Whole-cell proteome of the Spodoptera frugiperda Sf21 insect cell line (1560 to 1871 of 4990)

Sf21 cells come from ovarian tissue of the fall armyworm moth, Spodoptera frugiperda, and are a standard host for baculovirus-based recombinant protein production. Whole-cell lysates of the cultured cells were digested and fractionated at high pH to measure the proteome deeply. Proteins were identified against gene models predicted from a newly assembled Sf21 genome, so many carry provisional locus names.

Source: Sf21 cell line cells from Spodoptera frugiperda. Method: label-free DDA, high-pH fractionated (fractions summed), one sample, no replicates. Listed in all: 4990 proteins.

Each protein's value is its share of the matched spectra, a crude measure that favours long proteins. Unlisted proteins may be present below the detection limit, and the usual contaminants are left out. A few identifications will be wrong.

Ribosome quality control complex subunit NEMF homolog (LOC118275399) [A0A9R0DDC7]: 150 ppm; SFRICE_022192 (SFRICE_022192) [A0A2H1VSB3]: 150 ppm; DmX-like protein 2 isoform X1 (LOC118274276) [A0A9R0EAA2]: 150 ppm; Bifunctional lysine-specific demethylase and histidyl-hydroxylase (LOC118276147) [A0A9R0DEH1]: 150 ppm; Deoxynucleotidyltransferase terminal-interacting protein 2 (LOC118262872) [A0A9R0CV90]: 150 ppm; Mismatch repair endonuclease PMS2 (LOC118272605) [A0A9R0D976]: 150 ppm; 3-ketoacyl-CoA thiolase, mitochondrial-like (LOC118265763) [A0A9R0CZF8]: 150 ppm; Heat shock 70 kDa protein 14 (SFRICE019243.2) [A0A2H1WS87]: 150 ppm; Exportin-7-B (LOC118278505) [A0A9R0E7E1]: 150 ppm; Dolichol-phosphate mannosyltransferase subunit 1 (LOC118277127) [A0A2H1V4Q7]: 150 ppm; Peptidyl-prolyl cis-trans isomerase (LOC126912208) [A0A2H1WPA7]: 150 ppm; Diphosphomevalonate decarboxylase (SFRICE_014998) [A0A2H1W8I6]: 150 ppm; Uncharacterized protein LOC118264913 (LOC118264913) [A0A9R0CY71]: 150 ppm; SFRICE_010184 (LOC118273565) [A0A2H1WKN8]: 150 ppm; Muscle M-line assembly protein unc-89 (LOC118275371) [A0A9R0EP48]: 150 ppm; hamartin (LOC118270904) [A0A9R0DRW6]: 150 ppm; Muscle M-line assembly protein unc-89 isoform X1 (LOC118270581) [A0A9R0D6T7]: 150 ppm; Cytochrome b-c1 complex subunit 7 (LOC118278790) [A0A2H1VNP2]: 150 ppm; Puff-specific protein Bx42 (LOC118276925) [A0A2H1V407]: 150 ppm; GATOR complex protein Iml1 isoform X1 (LOC118267237) [A0A9R0E3W5]: 150 ppm; Hsc70-interacting protein (LOC118265008) [A0A9R0EH03]: 150 ppm; Mitochondrial Rho GTPase (LOC118266688) [A0A2H1VAL5]: 150 ppm.
3-hydroxyacyl-CoA dehydrogenase type-2 (LOC118277867) [A0A9R0DGT4]: 150 ppm; Surfeit locus protein 6 homolog (LOC118262390) [A0A9R0EET5]: 150 ppm; Mucin-5AC isoform X1 (LOC118268661) [A0A9R0EAA8]: 150 ppm; Leucine-rich repeat neuronal protein 1 (LOC118270925) [A0A9R0D6Y4]: 150 ppm; PHD finger protein 14 isoform X1 (LOC118268447) [A0A9R0F4J1]: 150 ppm; Pleiotropic regulator 1 (LOC118276156) [A0A9R0ECG8]: 150 ppm; GTPase-GDP dissociation stimulator vimar (LOC118282475) [A0A2H1VCX0]: 150 ppm; Src substrate cortactin isoform X1 (LOC118278106) [A0A9R0DHL2]: 150 ppm; 26S proteasome non-ATPase regulatory subunit 4 (LOC118281767) [A0A2H1X328]: 150 ppm; Peroxisomal targeting signal 1 receptor (LOC118267120) [A0A9R0EIZ4]: 150 ppm; Retinol dehydrogenase 14-like (LOC118262993) [A0A5Q0TZL7]: 150 ppm; N(6)-L-threonylcarbamoyladenine synthase (LOC126910641) [A0A9R0EU01]: 150 ppm; Mitochondrial amidoxime reducing component 2 (LOC118275502) [A0A9R0DDQ3]: 150 ppm; SFRICE_005945 (SFRICE_005945) [A0A2H1VCB6]: 140 ppm; Uncharacterized protein LOC118274605 (LOC118274605) [A0A9R0EP52]: 140 ppm; Nicotinate phosphoribosyltransferase (LOC118272117) [A0A9R0DX76]: 140 ppm; Nucleolar protein 10 isoform X2 (LOC118273387) [A0A9R0DM25]: 140 ppm; Endoplasmic reticulum chaperone BIP (SFRICE016243.2) [A0A2H1WX17]: 140 ppm; Lysine-specific demethylase 6A isoform X1 (LOC118279250) [A0A9R0DX30]: 140 ppm; Ran-binding protein 3 (LOC118261883) [A0A9R0CTH2]: 140 ppm; EF-hand domain-containing protein D2 homolog (LOC118271841) [A0A9R0D7X4]: 140 ppm; coproporphyrinogen oxidase (SFRICE_015648) [A0A2H1VTC1]: 140 ppm.
Serine/threonine-protein phosphatase 2A activator (LOC118262483) [A0A9R0EF00]: 140 ppm; NADH-cytochrome b5 reductase (LOC118263548) [A0A9R0CWI8]: 140 ppm; Signal peptidase complex catalytic subunit SEC11 (LOC118268163) [A0A9R0D330]: 140 ppm; Cullin-2 (LOC118280437) [A0A9R0DJH9]: 140 ppm; NOL1/NOP2/Sun domain family member 4 (LOC118272205) [A0A9R0DLN6]: 140 ppm; Aspartate--tRNA ligase, cytoplasmic (LOC118279989) [A0A9R0E3J0]: 140 ppm; Mitochondrial inner membrane protein OXA1L (LOC118274165) [A0A2H1WF98]: 140 ppm; SFRICE_033007 (SFRICE_033007) [A0A2H1WCN3]: 140 ppm; Probable tyrosyl-DNA phosphodiesterase (LOC118278643) [A0A9R0E6B4]: 140 ppm; Mediator of RNA polymerase II transcription subunit 14 (SFRICE_000402) [A0A2H1WD91]: 140 ppm; Mothers against decapentaplegic homolog (LOC118278179) [A0A2H1W0N3]: 140 ppm; SFRICE_015520 (SFRICE_015520) [A0A2H1WMD7]: 140 ppm; Deoxyribonuclease TATDN1 (LOC118265786) [A0A9R0CZC6]: 140 ppm; Carboxylic ester hydrolase (SFRICE025689.2) [A0A2H1WXB4]: 140 ppm; Leucine-rich repeat-containing protein 57 (LOC118262458) [A0A2H1WH15]: 140 ppm; Translation initiation factor eIF2B subunit epsilon (LOC118263377) [A0A9R0CW35]: 140 ppm; type I protein arginine methyltransferase (A0A2H1V2N3): 140 ppm; Polypeptide N-acetylgalactosaminyltransferase (LOC118264973) [A0A9R0CYB3]: 140 ppm; Regulatory protein zeste (SFRICE_004887) [A0A2H1VW86]: 140 ppm; dihydrofolate reductase (SFRICE_035430) [A0A2H1W3Q6]: 140 ppm; Protein Rae1 (LOC118277364) [A0A9R0DG54]: 140 ppm; Kinesin-like protein (LOC118266680) [A0A9R0EI14]: 140 ppm.
Vacuolar protein sorting-associated protein 11 homolog (LOC118271823) [A0A9R0D880]: 140 ppm; Protein CDV3 homolog (LOC118279945) [A0A2H1W611]: 140 ppm; Bifunctional UDP-N-acetylglucosamine transferase and deubiquitinase ALG13 (LOC118276075) [A0A9R0DEC7]: 140 ppm; Leucine-rich repeat-containing protein DDB_G0290503 (LOC118272740) [A0A9R0D9F4]: 140 ppm; Exportin-4 (LOC118276444) [A0A9R0DF11]: 140 ppm; PiRNA biogenesis protein EXD1 (LOC118263290) [A0A9R0EA75]: 140 ppm; Dredd (A0A142J2X8): 140 ppm; SFRICE_026752 (SFRICE_026752) [A0A2H1WUJ1]: 140 ppm; SFRICE_007509 (SFRICE_007509) [A0A2H1VPD0]: 140 ppm; GrpE protein homolog (LOC118278704) [A0A9R0E6S1]: 140 ppm; Protein wings apart-like (LOC118269542) [A0A9R0D555]: 140 ppm; Nuclear pore complex protein Nup58 (LOC118271349) [A0A9R0D7M8]: 140 ppm; Malic enzyme (SFRICE_002061) [A0A2H1V9X6]: 140 ppm; MOG interacting and ectopic P-granules protein 1 (LOC118274644) [A0A2H1V2N8]: 140 ppm; PHD and RING finger domain-containing protein 1 isoform X1 (LOC118276440) [A0A9R0F5F7]: 140 ppm; Spermine synthase isoform X1 (LOC118281842) [A0A9R0ETE9]: 140 ppm; SFRICE_023991 (SFRICE_023991) [A0A2H1VFY1]: 140 ppm; Probable glycerol kinase (LOC118262039) [A0A9R0CTN7]: 140 ppm; calcium/calmodulin-dependent protein kinase (LOC118261989) [A0A2H1VUL8]: 140 ppm; Anaphase-promoting complex subunit 5 (LOC118272985) [A0A2H1VHZ5]: 140 ppm; SFRICE_000290 (SFRICE_000290) [A0A2H1VA85]: 140 ppm; Focal adhesion kinase 1 isoform X10 (LOC118277302) [A0A9R0DSI0]: 140 ppm.
SFRICE_007789 (SFRICE_007789) [A0A2H1VMW5]: 140 ppm; titin (LOC118269196) [A0A9R0DYC3]: 140 ppm; U3 small nucleolar RNA-associated protein 14 homolog A (LOC118271868) [A0A9R0D8B9]: 140 ppm; inositol-phosphate phosphatase (SFRICE_023930) [A0A2H1VVT3]: 140 ppm; SFRICE_022320 (SFRICE_022320) [A0A2H1VYX4]: 140 ppm; Oxysterol-binding protein (LOC118265836) [A0A9R0EVI5]: 140 ppm; SFRICE_009892 (SFRICE_009892) [A0A2H1X2Y0]: 140 ppm; Vacuolar protein sorting-associated protein 51 homolog (LOC118268607) [A0A9R0EJZ9]: 140 ppm; SUMO-activating enzyme subunit 1 (LOC118265833) [A0A2H1WYD2]: 140 ppm; Pre-mRNA-splicing factor SPF27 (LOC118265291) [A0A9R0CYP2]: 140 ppm; MKI67 FHA domain-interacting nucleolar phosphoprotein (LOC118268275) [A0A9R0EJF3]: 140 ppm; SFRICE_025960 (SFRICE_025960) [A0A2H1WPS3]: 140 ppm; Large ribosomal subunit protein mL46 (SFRICE_002161) [A0A2H1W792]: 140 ppm; Transmembrane 9 superfamily member (LOC118269116) [A0A9R0D4G3]: 140 ppm; PAT complex subunit CCDC47 (LOC118272016) [A0A9R0ELZ3]: 140 ppm; Guanine deaminase (LOC126911699) [A0A9R0E028]: 140 ppm; DNA 3'-5' helicase (SFRICE_000873) [A0A2H1VNZ1]: 140 ppm; DNA polymerase epsilon subunit (SFRICE_019563) [A0A2H1WB86]: 140 ppm; Hemolin (SFRICE_000573) [A0A2H1VMQ7]: 140 ppm; SFRICE_004708 (LOC118262503) [A0A2H1VC02]: 140 ppm; tRNA (adenine(58)-N(1))-methyltransferase non-catalytic subunit TRM6 (LOC118263115) [A0A9R0CVN9]: 140 ppm; Epidermal growth factor receptor substrate 15-like 1 isoform X1 (LOC118265712) [A0A9R0EUR6]: 140 ppm.
U3 small nucleolar RNA-associated protein 4 homolog (LOC118281741) [A0A9R0F7H1]: 140 ppm; Periodic tryptophan protein 2 homolog (LOC118263836) [A0A9R0E8Z7]: 140 ppm; Cytokine receptor (A0A5Q0TYY5): 140 ppm; Autophagy-related protein 2 (SFRICE_002987) [A0A2H1W423]: 140 ppm; RNA (guanine-9-)-methyltransferase domain-containing protein 1 (SFRICE_000083) [A0A2H1X2X7]: 140 ppm; RNA-binding protein 8A (LOC118279860) [A0A2H1W6J9]: 140 ppm; SFRICE_022984 (SFRICE_022984) [A0A2H1WL05]: 140 ppm; Uncharacterized protein LOC118276597 isoform X1 (LOC118276597) [A0A9R0DF77]: 140 ppm; N-acetyl-D-glucosamine kinase (LOC118270853) [A0A9R0EYI0]: 140 ppm; Tubulin-specific chaperone A (LOC126910587) [A0A9R0DC61]: 140 ppm; Fascin (LOC118264160) [A0A9R0E8F0]: 140 ppm; protein-synthesizing GTPase (SFRICE_006350) [A0A2H1VDJ0]: 140 ppm; diphthine methyl ester synthase (LOC118275691) [A0A9R0DQ99]: 140 ppm; CCR4-NOT transcription complex subunit 9 (LOC118277824) [A0A2H1WMZ9]: 140 ppm; SFRICE_004565 (LOC118263693) [A0A2H1V2N6]: 140 ppm; E3 ubiquitin-protein transferase MAEA (LOC118270338) [A0A2H1W8V7]: 140 ppm; Ubiquitin carboxyl-terminal hydrolase (SFRICE_004123) [A0A2H1VVL3]: 140 ppm; Tudor and KH domain-containing protein homolog isoform X1 (LOC118271802) [A0A9R0EUJ3]: 140 ppm; SFRICE_000145 (LOC118276001) [A0A2H1W8M4]: 140 ppm; Protein MIX23 (LOC118268266) [A0A2H1WUR8]: 140 ppm; ATP synthase subunit f, mitochondrial (LOC118281783) [A0A2H1X381]: 140 ppm; DNA damage-binding protein 1 (LOC118275635) [A0A9R0DQB9]: 140 ppm.
U4/U6 small nuclear ribonucleoprotein Prp3 (LOC118278569) [A0A9R0E647]: 140 ppm; ubiquitinyl hydrolase 1 (LOC118277299) [A0A9R0DSU6]: 140 ppm; Protein EFR3 homolog cmp44E isoform X1 (LOC118277304) [A0A9R0DSL2]: 140 ppm; RAD50-interacting protein 1 (LOC118264638) [A0A9R0CXW1]: 140 ppm; SFRICE_004406 (SFRICE_004406) [A0A2H1V5H5]: 140 ppm; RNA-binding protein 28 isoform X1 (LOC118271412) [A0A9R0DQS5]: 140 ppm; Proteasomal ATPase-associated factor 1 (LOC118277342) [A0A9R0DFY8]: 140 ppm; Poly(A) polymerase (LOC118276645) [A0A2H1VVS6]: 140 ppm; Serine/arginine-rich splicing factor 2 (LOC118281759) [A0A9R0DKF8]: 140 ppm; dynamin GTPase (LOC118263432) [A0A9R0EG56]: 140 ppm; Ras-related protein Rab-8A (LOC118275344) [A0A2H1V4E6]: 140 ppm; Hepatocyte growth factor-regulated tyrosine kinase substrate (LOC118264612) [A0A9R0F6H8]: 140 ppm; glycogenin glucosyltransferase (LOC118269648) [A0A9R0DXC1]: 140 ppm; Remodeling and spacing factor 1 isoform X1 (LOC118265625) [A0A9R0CZ69]: 140 ppm; SFRICE_000254 (LOC118273839) [A0A2H1W733]: 140 ppm; SFRICE_000875 (SFRICE_000875) [A0A2H1VWQ8]: 140 ppm; SFRICE_027072 (SFRICE_027072) [A0A2H1WIG8]: 140 ppm; Serine/threonine-protein phosphatase 4 regulatory subunit 2 (LOC118267653) [A0A9R0EIX6]: 140 ppm; DNA-directed RNA polymerase III subunit RPC5 (LOC118264291) [A0A2H1VIS8]: 140 ppm; RE1-silencing transcription factor-like isoform X1 (LOC118262777) [A0A9R0EXF3]: 140 ppm; Terpene synthase isoform X1 (LOC118281562) [A0A9R0EC99]: 140 ppm; Serendipity locus protein alpha (LOC118271701) [A0A9R0D7S7]: 140 ppm.
Uncharacterized protein LOC126912450 (LOC126912450) [A0A9R0F652]: 140 ppm; SFRICE_010361 (SFRICE_010361) [A0A2H1WI92]: 140 ppm; SFRICE_005434 (SFRICE_005434) [A0A2H1VKL3]: 140 ppm; SFRICE_014256 (SFRICE_014256) [A0A2H1VYG6]: 140 ppm; SFRICE_018658 (SFRICE_018658) [A0A2H1WDY9]: 140 ppm; Scavenger receptor class B member 1 (LOC118280286) [A0A9R0DJ25]: 140 ppm; Transcription initiation factor IIE subunit beta (LOC118265221) [A0A2H1V2R2]: 140 ppm; 50S ribosomal protein L1 (LOC118269666) [A0A9R0EDC2]: 140 ppm; Uncharacterized protein LOC118274397 (LOC118274397) [A0A9R0EP01]: 140 ppm; Cullin-4A (LOC118273587) [A0A9R0DXA0]: 140 ppm; Evolutionarily conserved signaling intermediate in Toll pathway, mitochondrial (LOC118264575) [A0A9R0EH48]: 140 ppm; non-specific serine/threonine protein kinase (LOC118264593) [A0A2H1WQB2]: 140 ppm; SFRICE_000228 (SFRICE_000228) [A0A2H1V354]: 140 ppm; DNA-directed RNA polymerase II subunit RPB3 (SFRICE_024414) [A0A2H1WN37]: 140 ppm; Succinate--CoA ligase (LOC118262364) [A0A9R0EEU1]: 140 ppm; Probable cytosolic iron-sulfur protein assembly protein Ciao1 (LOC118266746) [A0A2H1WFC0]: 140 ppm; Chromobox protein homolog 1-like isoform X2 (LOC118272331) [A0A9R0EEU3]: 140 ppm; Uncharacterized protein LOC118263163 isoform X1 (LOC118263163) [A0A9R0CVS5]: 140 ppm; Anaphase-promoting complex subunit 4 (SFRICE_006498) [A0A2H1VIF7]: 140 ppm; SFRICE_007118 (SFRICE_007118) [A0A2H1VBT3]: 140 ppm; Telomerase-binding protein EST1A isoform X1 (LOC118266736) [A0A9R0D0I1]: 140 ppm; SFRICE_019797 (SFRICE_019797) [A0A2H1WT42]: 140 ppm.
reticulon-4-interacting protein 1, mitochondrial-like (LOC126910654) [A0A9R0DL91]: 140 ppm; 2-(3-amino-3-carboxypropyl)histidine synthase subunit 2 (SFRICE_020687) [A0A2H1VDH5]: 140 ppm; SFRICE_019299 (SFRICE_019299) [A0A2H1VAM5]: 140 ppm; DnaJ homolog subfamily C member 9 (LOC118268499) [A0A9R0D3J6]: 130 ppm; Histone H2A (LOC118278899) [A0A9R0DI73]: 130 ppm; Prefoldin subunit 4 (LOC126910662) [A0A2H1VXB2]: 130 ppm; SFRICE_005596 (SFRICE_005596) [A0A2H1V7Z2]: 130 ppm; WD repeat-containing protein 43 (LOC118276988) [A0A9R0DY07]: 130 ppm; Rap guanine nucleotide exchange factor 2 (LOC118275690) [A0A2H1WWN8]: 130 ppm; Adenylate kinase isoenzyme 6 homolog (LOC118272098) [A0A9R0D8H6]: 130 ppm; Probable arginine--tRNA ligase, mitochondrial (SFRICE_011519) [A0A2H1VTM0]: 130 ppm; Ubiquitin conjugation factor E4 A (LOC118268724) [A0A9R0D3T7]: 130 ppm; Death-inducer obliterator 1 (LOC118278487) [A0A9R0DHJ2]: 130 ppm; Ecdysteroid-phosphate phosphatase (SFRICE_004568) [A0A2H1V2K6]: 130 ppm; SFRICE_003034 (SFRICE_003034) [A0A2H1VB43]: 130 ppm; Pre-mRNA-processing factor 40 homolog A (LOC118281591) [A0A9R0DK36]: 130 ppm; Protein FAM50 homolog (LOC118263846) [A0A2H1WS75]: 130 ppm; Arf-GAP with Rho-GAP domain, ANK repeat and PH domain-containing protein 2 (LOC118266331) [A0A9R0CZY9]: 130 ppm; Ran-binding protein 9 isoform X1 (LOC118265910) [A0A9R0EUQ3]: 130 ppm; Cationic amino acid transporter 2 isoform X1 (LOC118269305) [A0A9R0D4T5]: 130 ppm; Mediator of RNA polymerase II transcription subunit 1 (LOC118268904) [A0A9R0D447]: 130 ppm; NAD-dependent protein deacetylase sirtuin-2-like (LOC118275571) [A0A2H1VNG0]: 130 ppm.
SFRICE_015782 (SFRICE_015782) [A0A2H1WXX5]: 130 ppm; Protein phosphatase methylesterase 1 (LOC118278094) [A0A2H1X4G4]: 130 ppm; Pre-mRNA-splicing factor SLU7 (LOC118276427) [A0A2H1WRM1]: 130 ppm; SFRICE_017993 (SFRICE_017993) [A0A2H1VD13]: 130 ppm; Peroxisomal membrane protein PEX14 (LOC118269224) [A0A2H1VVV1]: 130 ppm; Latrophilin Cirl isoform X1 (LOC118280800) [A0A9R0DYG6]: 130 ppm; Guanylate kinase (LOC126911516) [A0A9R0DWK5]: 130 ppm; Leucine-rich repeat flightless-interacting protein 2 (LOC118267116) [A0A9R0EIH4]: 130 ppm; Mitochondrial potassium channel ATP-binding subunit (SFRICE_002695) [A0A2H1VIQ3]: 130 ppm; SFRICE_011979 (SFRICE_011979) [A0A2H1VW50]: 130 ppm; Serine/arginine repetitive matrix protein 1 (LOC126911927) [A0A9R0EZM4]: 130 ppm; DNA (cytosine-5)-methyltransferase (LOC118268867) [A0A9R0DYY3]: 130 ppm; phenylalanine--tRNA ligase (SFRICE_000430) [A0A2H1W892]: 130 ppm; Pyruvate dehydrogenase [acetyl-transferring]-phosphatase 1, mitochondrial (LOC118265062) [A0A9R0EGZ0]: 130 ppm; SFRICE_008314 (SFRICE_008314) [A0A2H1WAL2]: 130 ppm; Plastin-2 (LOC118280711) [A0A9R0DXQ2]: 130 ppm; Eukaryotic translation initiation factor 3 subunit J (LOC118266181) [A0A9R0EV97]: 130 ppm; SFRICE_035238 (SFRICE_035238) [A0A2H1VLQ1]: 130 ppm; SFRICE_008216 (SFRICE_008216) [A0A2H1V9V9]: 130 ppm; Notchless protein homolog 1 (LOC118269117) [A0A9R0EKC6]: 130 ppm; Probable cytosolic Fe-S cluster assembly factor GL21135 (LOC118266622) [A0A2H1WWT0]: 130 ppm; SFRICE_000394 (SFRICE_000394) [A0A2H1VHE6]: 130 ppm.
3'(2'),5'-bisphosphate nucleotidase 1 (LOC118275280) [A0A9R0DDB1]: 130 ppm; SFRICE_014679 (SFRICE_014679) [A0A2H1VNR3]: 130 ppm; Aldo-keto reductase AKR2E4-like (LOC118274800) [A0A2H1V815]: 130 ppm; SFRICE_006830 (SFRICE_006830) [A0A2H1VDF6]: 130 ppm; SFRICE_003544 (LOC118265403) [A0A2H1V6R5]: 130 ppm; Uncharacterized protein LOC118278980 (LOC118278980) [A0A9R0ERQ8]: 130 ppm; Protein CASC3 (LOC118277188) [A0A9R0DSL3]: 130 ppm; RING-type E3 ubiquitin transferase (LOC118273528) [A0A9R0DM45]: 130 ppm; Nardilysin isoform X1 (LOC118274568) [A0A9R0EWH1]: 130 ppm; SFRICE_019474 (Tsg101) [A0A1V0JHU5]: 130 ppm; Origin recognition complex subunit 3 (SFRICE_003358) [A0A2H1V6Z1]: 130 ppm; DNA polymerase delta subunit 3 (LOC118269774) [A0A9R0EKS0]: 130 ppm; Small ribosomal subunit protein uS14 (RpS29) [Q8WQI3]: 130 ppm; SFRICE_000458 (LOC118265269) [A0A2H1VM97]: 130 ppm; ER membrane protein complex subunit 3 (LOC118264349) [A0A2H1VPR0]: 130 ppm; Oxysterol-binding protein (LOC118280987) [A0A9R0F2M0]: 130 ppm; [acyl-carrier-protein] S-malonyltransferase (LOC118275935) [A0A9R0EQU7]: 130 ppm; Tyrosine-protein kinase (LOC118270045) [A0A9R0D623]: 130 ppm; Uncharacterized protein LOC118262372 (LOC118262372) [A0A9R0CU97]: 130 ppm; HEAT repeat-containing protein 3 (LOC118272853) [A0A9R0D9R1]: 130 ppm; Phosphatidylserine lipase ABHD16A isoform X1 (LOC118262189) [A0A9R0EEU7]: 130 ppm; Blastoderm-specific protein 25D-like isoform X1 (LOC126912672) [A0A9R0EAW3]: 130 ppm.
Geranylgeranyl transferase type-2 subunit alpha (LOC118273136) [A0A9R0DA23]: 130 ppm; Protein-tyrosine sulfotransferase (LOC118266828) [A0A9R0D0Q5]: 130 ppm; PIH1 domain-containing protein 1 (LOC118265135) [A0A9R0E9S1]: 130 ppm; Uncharacterized protein LOC118266793 (LOC118266793) [A0A9R0E5K7]: 130 ppm; SFRICE_000501 (SFRICE_000501) [A0A2H1W8P4]: 130 ppm; Protein zwilch (SFRICE_004329) [A0A2H1WC84]: 130 ppm; TP53-binding protein 1 isoform X1 (LOC118274254) [A0A9R0EP18]: 130 ppm; Tudor domain-containing protein 3 (SFRICE_007123) [A0A2H1V100]: 130 ppm; Transcription initiation factor IIF subunit alpha (LOC118262625) [A0A9R0EXZ0]: 130 ppm; Heterogeneous nuclear ribonucleoprotein L isoform X1 (LOC118276558) [A0A9R0DZY2]: 130 ppm; Acyl-CoA Delta-9 desaturase (LOC118264952) [A0A2H1V8Q0]: 130 ppm; SFRICE_008983 (SFRICE_008983) [A0A2H1VB30]: 130 ppm; Gamma-interferon-inducible lysosomal thiol reductase (LOC118275620) [A0A2H1VNB4]: 130 ppm; SFRICE_004680 (SFRICE_004680) [A0A2H1VGB9]: 130 ppm; Conserved oligomeric Golgi complex subunit 3 (LOC118271542) [A0A9R0F0V1]: 130 ppm; SFRICE_004009 (SFRICE_004009) [A0A2H1VKQ0]: 130 ppm; Carboxylic ester hydrolase (LOC118269160) [A0A9R0E0B4]: 130 ppm; Wiskott-Aldrich syndrome protein family member (LOC118271576) [A0A2H1W8Z2]: 130 ppm; Probable oligoribonuclease (LOC118276273) [A0A2H1VBG2]: 130 ppm; Protein LSM12 (LOC126911831) [A0A2H1VXJ0]: 130 ppm; SR-related and CTD-associated factor 4 isoform X1 (LOC118276140) [A0A9R0F769]: 130 ppm; Geranylgeranyl transferase type-2 subunit beta (LOC118264667) [A0A9R0F534]: 130 ppm.
N-terminal methionine N(alpha)-acetyltransferase NatE (LOC118267998) [A0A2H1WZ80]: 130 ppm; Cysteine protease (LOC118273321) [A0A2H1WGE5]: 130 ppm; Conserved oligomeric Golgi complex subunit 6 (LOC118273510) [A0A9R0DAQ0]: 120 ppm; non-specific serine/threonine protein kinase (LOC118276808) [A0A9R0DYT7]: 120 ppm; Glutamyl-tRNA(Gln) amidotransferase subunit A, mitochondrial (GatA) [A0A2H1VJ00]: 120 ppm; CCR4-NOT transcription complex subunit 11 (SFRICE_014249) [A0A2H1WQY9]: 120 ppm; Partner of Y14 and mago (A0A2H1WK89): 120 ppm; alpha-1,2-Mannosidase (LOC118263656) [A0A9R0E6P9]: 120 ppm; LOW QUALITY PROTEIN: uncharacterized protein LOC118263403 (LOC118263403) [A0A9R0EFU1]: 120 ppm; Superoxide dismutase (SFRICE_015877) [A0A2H1WY53]: 120 ppm; Bis(5'-nucleosyl)-tetraphosphatase [asymmetrical] (LOC118265946) [A0A2H1WF52]: 120 ppm; tRNA pseudouridine(55) synthase (SFRICE_015867) [A0A2H1W737]: 120 ppm; Proteasome subunit alpha type (LOC118273101) [A0A2H1WH41]: 120 ppm; SFRICE026222.2 (SFRICE026222.2) [A0A2H1VS75]: 120 ppm; GATA zinc finger domain-containing protein 1 (LOC126911372) [A0A2H1V667]: 120 ppm; rRNA adenine N(6)-methyltransferase (LOC118279284) [A0A2H1V834]: 120 ppm; Uncharacterized protein LOC118274089 isoform X1 (LOC118274089) [A0A9R0DBV5]: 120 ppm; DnaJ protein homolog 1 (LOC118273879) [A0A9R0DB93]: 120 ppm; Xaa-Pro dipeptidase (LOC118267840) [A0A9R0DP04]: 120 ppm; NEDD8-activating enzyme E1 regulatory subunit (LOC118281876) [A0A2H1WS32]: 120 ppm; DNA primase (LOC118267086) [A0A9R0D1C7]: 120 ppm; Uncharacterized protein LOC118266857 isoform X1 (LOC118266857) [A0A9R0D0P5]: 120 ppm.
Glutathione S-transferase GST epsilon12 (A0A5Q0TZH2): 120 ppm; GPI transamidase component PIG-S isoform X1 (LOC118274637) [A0A9R0DSM0]: 120 ppm; Protein KTI12 homolog (LOC118279889) [A0A9R0E4Q6]: 120 ppm; Lariat debranching enzyme (LOC118272678) [A0A9R0D9A3]: 120 ppm; Inosine triphosphate pyrophosphatase (SFRICE_018209) [A0A2H1W6E3]: 120 ppm; Cathepsin B-like proteinase (E2J8A7): 120 ppm; 18S rRNA (pseudouridine-N1)-methyltransferase (LOC118262570) [A0A2H1W0H8]: 120 ppm; 5'-3' exoribonuclease (LOC118275454) [A0A9R0EP69]: 120 ppm; Farnesyl pyrophosphate synthase (LOC118266239) [A0A2H1WV31]: 120 ppm; Mitochondrial genome maintenance exonuclease 1 (LOC118267920) [A0A9R0EJ71]: 120 ppm; Uncharacterized protein LOC126911983 isoform X1 (LOC126911983) [A0A9R0E1W0]: 120 ppm; Complex I-49kD (LOC118280372) [A0A9R0ETH6]: 120 ppm; GPN-loop GTPase 3 (LOC118274677) [A0A2H1V8F0]: 120 ppm; CWF19-like protein 1 (LOC118266461) [A0A2H1WV96]: 120 ppm; Nucleolar complex protein 2 homolog (LOC118272990) [A0A9R0D9R8]: 120 ppm; Glycine N-methyltransferase (LOC118263254) [A0A2H1X293]: 120 ppm; SFRICE_027821 (SFRICE_027821) [A0A2H1W3U0]: 120 ppm; tryptophan--tRNA ligase (LOC126910655) [A0A9R0DLN8]: 120 ppm; Protein split ends-like isoform X1 (LOC118271764) [A0A9R0ET94]: 120 ppm; Clathrin light chain (LOC118263369) [A0A9R0CW50]: 120 ppm; Serine-threonine kinase receptor-associated protein (LOC118264082) [A0A2H1VA67]: 120 ppm; histone-lysine N-methyltransferase 2C (LOC118268575) [A0A9R0EAN7]: 120 ppm.
Peroxiredoxin-5 (LOC118264970) [A0A2H1VLR7]: 120 ppm; GDP-L-fucose synthase (SFRICE_009612) [A0A2H1WUG7]: 120 ppm; gamma-glutamylcyclotransferase (LOC118275073) [A0A9R0EPE5]: 120 ppm; Prolactin regulatory element-binding protein (LOC118273438) [A0A2H1VXU2]: 120 ppm.